== Proteome of cultured human kidney endothelial cells (rows 1–265 of 8497) ==

Endothelial cells isolated from human kidney were grown in culture and lysed whole for label-free proteomics. They are the untreated arm of a survey of endothelial heterogeneity across vascular beds, in which each cell type was also exposed to interferon-gamma.

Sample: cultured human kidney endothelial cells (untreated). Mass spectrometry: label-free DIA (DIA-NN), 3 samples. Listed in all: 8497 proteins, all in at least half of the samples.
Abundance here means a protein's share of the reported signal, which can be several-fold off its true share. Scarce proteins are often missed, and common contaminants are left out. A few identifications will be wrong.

1. H2BC12/H2BC12L/H2BC5/… – Histone H2B type 1-K [O60814] — 3.5%
2. ACTB/ACTG1 – Actin, cytoplasmic 1 [P60709] — 2.9%
3. VIM – Vimentin [P08670] — 2.8%
4. H2AX/H2AC21 – Histone H2AX [P16104] — 2.6%
5. GAPDH – Glyceraldehyde-3-phosphate dehydrogenase [P04406] — 1.9%
6. LGALS1 – Galectin-1 [P09382] — 1%
7. ANXA2 – Annexin A2 [P07355] — 1%
8. PPIAL4H/PPIA – Peptidyl-prolyl cis-trans isomerase A-like 4H [A0A075B767] — 0.98%
9. H4C1 – Histone H4 [P62805] — 0.87%
10. AHNAK – Neuroblast differentiation-associated protein AHNAK [Q09666] — 0.75%
11. H3-7 – Histone H3-7 [Q5TEC6] — 0.71%
12. TUBB8B/TUBB4A/TUBB/… – Tubulin beta 8B [A6NNZ2] — 0.67%
13. ACTG1 – Actin, cytoplasmic 2 [P63261] — 0.6%
14. PFN1 – Profilin-1 [P07737] — 0.57%
15. H2AC4/H2AC20/H2AC18/… – Histone H2A type 1-B/E [P04908] — 0.57%
16. MIF – Macrophage migration inhibitory factor [P14174] — 0.57%
17. TUBA4A/TUBA1C/TUBA8 – Tubulin alpha-4A chain [P68366] — 0.51%
18. S100A6 – Protein S100-A6 [P06703] — 0.5%
19. TGM2 – Protein-glutamine gamma-glutamyltransferase 2 [P21980] — 0.48%
20. ENO1 – Alpha-enolase [P06733] — 0.46%
21. TUBA1C – Tubulin alpha-1C chain [Q9BQE3] — 0.45%
22. PPIA – Peptidyl-prolyl cis-trans isomerase A [P62937] — 0.44%
23. PKM – Pyruvate kinase PKM [P14618] — 0.43%
24. TUBB – Tubulin beta chain [P07437] — 0.41%
25. LDHA – L-lactate dehydrogenase A chain [P00338] — 0.37%
26. HSPB1 – Heat shock protein beta-1 [P04792] — 0.36%
27. S100A10 – Protein S100-A10 [P60903] — 0.32%
28. LMNA – Prelamin-A/C [P02545] — 0.32%
29. YWHAZ – 14-3-3 protein zeta/delta [P63104] — 0.32%
30. CFL1 – Cofilin-1 [P23528] — 0.31%
31. H3C1/H3-3A/H3-4/… – Histone H3.1 [P68431] — 0.31%
32. PSAP – Prosaposin [P07602] — 0.29%
33. RPS27A – Ubiquitin-ribosomal protein eS31 fusion protein [P62979] — 0.29%
34. TMSB4X – Thymosin beta-4 [P62328] — 0.28%
35. RPL27A – Large ribosomal subunit protein uL15 [P46776] — 0.28%
36. ALDOA – Fructose-bisphosphate aldolase A [P04075] — 0.27%
37. HSPA8 – Heat shock cognate 71 kDa protein [P11142] — 0.27%
38. CTSB – Cathepsin B [P07858] — 0.27%
39. H1-5 – Histone H1.5 [P16401] — 0.26%
40. ANXA5 – Annexin A5 [P08758] — 0.26%
41. TPP1 – Tripeptidyl-peptidase 1 [O14773] — 0.26%
42. RPL6 – Large ribosomal subunit protein eL6 [Q02878] — 0.26%
43. RPS18 – Small ribosomal subunit protein uS13 [P62269] — 0.24%
44. HSPA5 – Endoplasmic reticulum chaperone BiP [P11021] — 0.24%
45. HSP90B1 – Endoplasmin [P14625] — 0.24%
46. TXNDC5 – Thioredoxin domain-containing protein 5 [Q8NBS9] — 0.23%
47. P4HB – Protein disulfide-isomerase [P07237] — 0.23%
48. RPL4 – Large ribosomal subunit protein uL4 [P36578] — 0.23%
49. RPL23A – Large ribosomal subunit protein uL23 [P62750] — 0.23%
50. HSPE1 – 10 kDa heat shock protein, mitochondrial [P61604] — 0.23%
51. FKBP1A – Peptidyl-prolyl cis-trans isomerase FKBP1A [P62942] — 0.22%
52. PRDX1 – Peroxiredoxin-1 [Q06830] — 0.22%
53. TPI1 – Triosephosphate isomerase [P60174] — 0.22%
54. MYL6 – Myosin light polypeptide 6 [P60660] — 0.22%
55. LAMP1 – Lysosome-associated membrane glycoprotein 1 [P11279] — 0.22%
56. LAMP2 – Lysosome-associated membrane glycoprotein 2 [P13473] — 0.21%
57. MYH9 – Myosin-9 [P35579] — 0.21%
58. HNRNPA2B1 – Heterogeneous nuclear ribonucleoproteins A2/B1 [P22626] — 0.21%
59. PTMA – Prothymosin alpha [P06454] — 0.21%
60. TAGLN2 – Transgelin-2 [P37802] — 0.2%
61. VAT1 – Synaptic vesicle membrane protein VAT-1 homolog [Q99536] — 0.2%
62. VWF – von Willebrand factor [P04275] — 0.2%
63. RPS3A – Small ribosomal subunit protein eS1 [P61247] — 0.2%
64. PDIA3 – Protein disulfide-isomerase A3 [P30101] — 0.2%
65. TUBAL3/TUBA4A/TUBA1C/… – Tubulin alpha chain-like 3 [A6NHL2] — 0.2%
66. EEF1A1/EEF1A1P5 – Elongation factor 1-alpha 1 [P68104] — 0.2%
67. RPS9 – Small ribosomal subunit protein uS4 [P46781] — 0.19%
68. RPS6 – Small ribosomal subunit protein eS6 [P62753] — 0.19%
69. PGK1 – Phosphoglycerate kinase 1 [P00558] — 0.18%
70. UCHL1 – Ubiquitin carboxyl-terminal hydrolase isozyme L1 [P09936] — 0.18%
71. CLIC1 – Chloride intracellular channel protein 1 [O00299] — 0.17%
72. GSTO1 – Glutathione S-transferase omega-1 [P78417] — 0.17%
73. EEF2 – Elongation factor 2 [P13639] — 0.17%
74. MYL12B/MYL12A – Myosin regulatory light chain 12B [O14950] — 0.17%
75. MSN – Moesin [P26038] — 0.16%
76. HNRNPK – Heterogeneous nuclear ribonucleoprotein K [P61978] — 0.16%
77. LDHB – L-lactate dehydrogenase B chain [P07195] — 0.16%
78. RPS8 – Small ribosomal subunit protein eS8 [P62241] — 0.16%
79. PRDX6 – Peroxiredoxin-6 [P30041] — 0.16%
80. RPS13 – Small ribosomal subunit protein uS15 [P62277] — 0.16%
81. H1-4/H1-3/H1-2 – Histone H1.4 [P10412] — 0.16%
82. RPL18 – Large ribosomal subunit protein eL18 [Q07020] — 0.16%
83. ATP5F1A – ATP synthase F(1) complex subunit alpha, mitochondrial [P25705] — 0.16%
84. CALR – Calreticulin [P27797] — 0.15%
85. RTN4 – Reticulon-4 [Q9NQC3] — 0.15%
86. RAN – GTP-binding nuclear protein Ran [P62826] — 0.15%
87. HSP90AB1 – Heat shock protein HSP 90-beta [P08238] — 0.15%
88. CTSD – Cathepsin D [P07339] — 0.15%
89. VCP – Transitional endoplasmic reticulum ATPase [P55072] — 0.15%
90. CS – Citrate synthase, mitochondrial [O75390] — 0.14%
91. RPS25 – Small ribosomal subunit protein eS25 [P62851] — 0.14%
92. RHOC/RHOA – Rho-related GTP-binding protein RhoC [P08134] — 0.14%
93. PGAM2/PGAM1 – Phosphoglycerate mutase 2 [P15259] — 0.14%
94. NPM1 – Nucleophosmin [P06748] — 0.14%
95. RPL12 – Large ribosomal subunit protein uL11 [P30050] — 0.14%
96. SRSF3 – Serine/arginine-rich splicing factor 3 [P84103] — 0.13%
97. GSTP1 – Glutathione S-transferase P [P09211] — 0.13%
98. TUBB6 – Tubulin beta-6 chain [Q9BUF5] — 0.13%
99. HSPD1 – 60 kDa heat shock protein, mitochondrial [P10809] — 0.13%
100. RPS4Y1/RPS4X/RPS4Y2 – Small ribosomal subunit protein eS4, Y isoform 1 [P22090] — 0.13%
101. RPL13 – Large ribosomal subunit protein eL13 [P26373] — 0.13%
102. MYL9 – Myosin regulatory light polypeptide 9 [P24844] — 0.13%
103. THBS1 – Thrombospondin-1 [P07996] — 0.13%
104. RPL26/RPL26L1 – Large ribosomal subunit protein uL24 [P61254] — 0.13%
105. PPIB – Peptidyl-prolyl cis-trans isomerase B [P23284] — 0.13%
106. CD59 – CD59 glycoprotein [P13987] — 0.12%
107. WDR1 – WD repeat-containing protein 1 [O75083] — 0.12%
108. RPL27 – Large ribosomal subunit protein eL27 [P61353] — 0.12%
109. PTGES3 – Prostaglandin E synthase 3 [Q15185] — 0.12%
110. RPL34 – Large ribosomal subunit protein eL34 [P49207] — 0.12%
111. FABP5 – Fatty acid-binding protein 5 [Q01469] — 0.12%
112. CAVIN2 – Caveolae-associated protein 2 [O95810] — 0.12%
113. FLNA – Filamin-A [P21333] — 0.12%
114. PRCP – Lysosomal Pro-X carboxypeptidase [P42785] — 0.12%
115. ACTN1 – Alpha-actinin-1 [P12814] — 0.12%
116. EEF1G – Elongation factor 1-gamma [P26641] — 0.12%
117. TMSB10 – Thymosin beta-10 [P63313] — 0.12%
118. CCT8 – T-complex protein 1 subunit theta [P50990] — 0.12%
119. RCN1 – Reticulocalbin-1 [Q15293] — 0.12%
120. RPL19 – Large ribosomal subunit protein eL19 [P84098] — 0.11%
121. MVP – Major vault protein [Q14764] — 0.11%
122. RPL36 – Large ribosomal subunit protein eL36 [Q9Y3U8] — 0.11%
123. ATP5F1B – ATP synthase F(1) complex subunit beta, mitochondrial [P06576] — 0.11%
124. RPS16 – Small ribosomal subunit protein uS9 [P62249] — 0.11%
125. FLNB – Filamin-B [O75369] — 0.11%
126. CANX – Calnexin [P27824] — 0.11%
127. ARHGDIA – Rho GDP-dissociation inhibitor 1 [P52565] — 0.11%
128. RPS14 – Small ribosomal subunit protein uS11 [P62263] — 0.11%
129. HNRNPU – Heterogeneous nuclear ribonucleoprotein U [Q00839] — 0.11%
130. TKT – Transketolase [P29401] — 0.11%
131. RPSA – Small ribosomal subunit protein uS2 [P08865] — 0.11%
132. RPS3 – Small ribosomal subunit protein uS3 [P23396] — 0.11%
133. EEF1D – Elongation factor 1-delta [P29692] — 0.11%
134. HNRNPD – Heterogeneous nuclear ribonucleoprotein D0 [Q14103] — 0.11%
135. NCL – Nucleolin [P19338] — 0.11%
136. RPLP2 – Large ribosomal subunit protein P2 [P05387] — 0.11%
137. PGD – 6-phosphogluconate dehydrogenase, decarboxylating [P52209] — 0.11%
138. PDIA6 – Protein disulfide-isomerase A6 [Q15084] — 0.1%
139. EIF5A/EIF5A2 – Eukaryotic translation initiation factor 5A-1 [P63241] — 0.1%
140. MDH2 – Malate dehydrogenase, mitochondrial [P40926] — 0.1%
141. RPL10A – Large ribosomal subunit protein uL1 [P62906] — 0.1%
142. TPM3 – Tropomyosin alpha-3 chain [P06753] — 0.1%
143. HNRNPM – Heterogeneous nuclear ribonucleoprotein M [P52272] — 0.1%
144. FN1 – Fibronectin [P02751] — 0.1%
145. PGAM1 – Phosphoglycerate mutase 1 [P18669] — 0.1%
146. RPL10 – Large ribosomal subunit protein uL16 [P27635] — 0.1%
147. TALDO1 – Transaldolase [P37837] — 0.1%
148. RPS2 – Small ribosomal subunit protein uS5 [P15880] — 0.1%
149. SH3BGRL3 – SH3 domain-binding glutamic acid-rich-like protein 3 [Q9H299] — 0.1%
150. RPS15A – Small ribosomal subunit protein uS8 [P62244] — 0.1%
151. ITGB1 – Integrin beta-1 [P05556] — 0.1%
152. RPL35A – Large ribosomal subunit protein eL33 [P18077] — 0.1%
153. ANXA1 – Annexin A1 [P04083] — 0.099%
154. HNRNPC – Heterogeneous nuclear ribonucleoproteins C1/C2 [P07910] — 0.098%
155. HMGA1 – High mobility group protein HMG-I/HMG-Y [P17096] — 0.098%
156. RPL8 – Large ribosomal subunit protein uL2 [P62917] — 0.098%
157. RPL23 – Large ribosomal subunit protein uL14 [P62829] — 0.096%
158. RPL7 – Large ribosomal subunit protein uL30 [P18124] — 0.096%
159. FAU – Ubiquitin-like FUBI-ribosomal protein eS30 fusion protein [P62861] — 0.095%
160. SERPINH1 – Serpin H1 [P50454] — 0.095%
161. ANPEP – Aminopeptidase N [P15144] — 0.095%
162. CKAP4 – Cytoskeleton-associated protein 4 [Q07065] — 0.095%
163. RPS20 – Small ribosomal subunit protein uS10 [P60866] — 0.094%
164. MCAM – Cell surface glycoprotein MUC18 [P43121] — 0.094%
165. RPS5 – Small ribosomal subunit protein uS7 [P46782] — 0.093%
166. ANXA6 – Annexin A6 [P08133] — 0.092%
167. SET – Protein SET [Q01105] — 0.092%
168. PLS3 – Plastin-3 [P13797] — 0.092%
169. RPS10 – Small ribosomal subunit protein eS10 [P46783] — 0.09%
170. PLEC – Plectin [Q15149] — 0.09%
171. CAP1 – Adenylyl cyclase-associated protein 1 [Q01518] — 0.09%
172. RPL22 – Large ribosomal subunit protein eL22 [P35268] — 0.09%
173. PCBP1 – Poly(rC)-binding protein 1 [Q15365] — 0.089%
174. RPS4X – Small ribosomal subunit protein eS4, X isoform [P62701] — 0.089%
175. GPI – Glucose-6-phosphate isomerase [P06744] — 0.089%
176. ABR – Active breakpoint cluster region-related protein [Q12979] — 0.089%
177. RPL7A – Large ribosomal subunit protein eL8 [P62424] — 0.089%
178. PRDX5 – Peroxiredoxin-5, mitochondrial [P30044] — 0.089%
179. EEF1B2 – Elongation factor 1-beta [P24534] — 0.088%
180. ITGA5 – Integrin alpha-5 [P08648] — 0.088%
181. SLC25A5 – ADP/ATP translocase 2 [P05141] — 0.088%
182. PDIA4 – Protein disulfide-isomerase A4 [P13667] — 0.087%
183. RPLP0 – Large ribosomal subunit protein uL10 [P05388] — 0.087%
184. RPL24 – Large ribosomal subunit protein eL24 [P83731] — 0.087%
185. VDAC1 – Non-selective voltage-gated ion channel VDAC1 [P21796] — 0.086%
186. CAVIN1 – Caveolae-associated protein 1 [Q6NZI2] — 0.086%
187. ACTR3 – Actin-related protein 3 [P61158] — 0.086%
188. RPL21 – Large ribosomal subunit protein eL21 [P46778] — 0.086%
189. FSCN1 – Fascin [Q16658] — 0.086%
190. RNH1 – Ribonuclease inhibitor [P13489] — 0.085%
191. RPL14 – Large ribosomal subunit protein eL14 [P50914] — 0.085%
192. RPS26 – Small ribosomal subunit protein eS26 [P62854] — 0.085%
193. SOD1 – Superoxide dismutase [Cu-Zn] [P00441] — 0.085%
194. TPM4 – Tropomyosin alpha-4 chain [P67936] — 0.084%
195. MT-CO2 – Cytochrome c oxidase subunit 2 [P00403] — 0.084%
196. RPL9 – Large ribosomal subunit protein uL6 [P32969] — 0.084%
197. ILF3 – Interleukin enhancer-binding factor 3 [Q12906] — 0.083%
198. RPL29 – Large ribosomal subunit protein eL29 [P47914] — 0.082%
199. CAV1 – Caveolin-1 [Q03135] — 0.082%
200. S100A11 – Protein S100-A11 [P31949] — 0.082%
201. HSP90AA1 – Heat shock protein HSP 90-alpha [P07900] — 0.081%
202. RPS19 – Small ribosomal subunit protein eS19 [P39019] — 0.081%
203. RPL17 – Large ribosomal subunit protein uL22 [P18621] — 0.081%
204. EHD2 – EH domain-containing protein 2 [Q9NZN4] — 0.08%
205. HNRNPA1/HNRNPA1L2 – Heterogeneous nuclear ribonucleoprotein A1 [P09651] — 0.08%
206. RAC3/RAC1 – Ras-related C3 botulinum toxin substrate 3 [P60763] — 0.08%
207. RPL31 – Large ribosomal subunit protein eL31 [P62899] — 0.08%
208. GANAB – Neutral alpha-glucosidase AB [Q14697] — 0.08%
209. SLC25A3 – Solute carrier family 25 member 3 [Q00325] — 0.079%
210. XPNPEP3 – Xaa-Pro aminopeptidase 3 [Q9NQH7] — 0.079%
211. CLTC – Clathrin heavy chain 1 [Q00610] — 0.078%
212. SERPINE1 – Plasminogen activator inhibitor 1 [P05121] — 0.078%
213. RPL32 – Large ribosomal subunit protein eL32 [P62910] — 0.078%
214. ACTR2 – Actin-related protein 2 [P61160] — 0.078%
215. UBE2I – SUMO-conjugating enzyme UBC9 [P63279] — 0.077%
216. PAFAH1B2 – Platelet-activating factor acetylhydrolase IB subunit alpha2 [P68402] — 0.077%
217. CD9 – CD9 antigen [P21926] — 0.076%
218. RAP1A – Ras-related protein Rap-1A [P62834] — 0.076%
219. RPL35 – Large ribosomal subunit protein uL29 [P42766] — 0.076%
220. CD63 – CD63 antigen [P08962] — 0.075%
221. RPL13A – Large ribosomal subunit protein uL13 [P40429] — 0.074%
222. ATP5ME – ATP synthase F(0) complex subunit e, mitochondrial [P56385] — 0.073%
223. CALM1/CALM2/CALM3 – Calmodulin-1 [P0DP23] — 0.072%
224. RPS12 – Small ribosomal subunit protein eS12 [P25398] — 0.072%
225. SRI – Sorcin [P30626] — 0.071%
226. SLC25A6 – ADP/ATP translocase 3 [P12236] — 0.071%
227. NAMPT – Nicotinamide phosphoribosyltransferase [P43490] — 0.071%
228. TRIM28 – Transcription intermediary factor 1-beta [Q13263] — 0.071%
229. ACTN4 – Alpha-actinin-4 [O43707] — 0.07%
230. CALU – Calumenin [O43852] — 0.069%
231. STIP1 – Stress-induced-phosphoprotein 1 [P31948] — 0.069%
232. HNRNPH1 – Heterogeneous nuclear ribonucleoprotein H [P31943] — 0.069%
233. ZYX – Zyxin [Q15942] — 0.069%
234. PARK7 – Parkinson disease protein 7 [Q99497] — 0.069%
235. RPL3 – Large ribosomal subunit protein uL3 [P39023] — 0.068%
236. TLN1 – Talin-1 [Q9Y490] — 0.068%
237. PRKCSH – Glucosidase 2 subunit beta [P14314] — 0.068%
238. HSPG2 – Basement membrane-specific heparan sulfate proteoglycan core protein [P98160] — 0.068%
239. ICAM2 – Intercellular adhesion molecule 2 [P13598] — 0.067%
240. RPL39/RPL39P5 – Large ribosomal subunit protein eL39 [P62891] — 0.066%
241. XRCC5 – X-ray repair cross-complementing protein 5 [P13010] — 0.066%
242. PTMS – Parathymosin [P20962] — 0.066%
243. CTSC – Dipeptidyl peptidase 1 [P53634] — 0.066%
244. RPS17 – Small ribosomal subunit protein eS17 [P08708] — 0.066%
245. HSPA9 – Stress-70 protein, mitochondrial [P38646] — 0.066%
246. MMRN1 – Multimerin-1 [Q13201] — 0.066%
247. HSPA6 – Heat shock 70 kDa protein 6 [P17066] — 0.065%
248. ARPC4 – Actin-related protein 2/3 complex subunit 4 [P59998] — 0.065%
249. NQO1 – NAD(P)H dehydrogenase [quinone] 1 [P15559] — 0.065%
250. HMGB1 – High mobility group protein B1 [P09429] — 0.065%
251. RPL11 – Large ribosomal subunit protein uL5 [P62913] — 0.065%
252. PDLIM1 – PDZ and LIM domain protein 1 [O00151] — 0.064%
253. CDC37 – Hsp90 co-chaperone Cdc37 [Q16543] — 0.064%
254. PNP – Purine nucleoside phosphorylase [P00491] — 0.064%
255. STMN1 – Stathmin [P16949] — 0.063%
256. TUBA3E – Tubulin alpha-3E chain [Q6PEY2] — 0.063%
257. RPS21 – Small ribosomal subunit protein eS21 [P63220] — 0.063%
258. PSMA1 – Proteasome subunit alpha type-1 [P25786] — 0.063%
259. GDI2 – Rab GDP dissociation inhibitor beta [P50395] — 0.063%
260. UBA1 – Ubiquitin-like modifier-activating enzyme 1 [P22314] — 0.063%
261. RPL38 – Large ribosomal subunit protein eL38 [P63173] — 0.062%
262. RACK1 – Small ribosomal subunit protein RACK1 [P63244] — 0.062%
263. RPL28 – Large ribosomal subunit protein eL28 [P46779] — 0.062%
264. NES – Nestin [P48681] — 0.061%
265. MDH1 – Malate dehydrogenase, cytoplasmic [P40925] — 0.061%

The most abundant proteins are histones, cytoplasmic actin, vimentin and glycolytic enzymes, with annexin A2, galectin-1 and AHNAK also prominent. The BMP receptor BMPR2, important for vascular homeostasis, is detected at lower levels.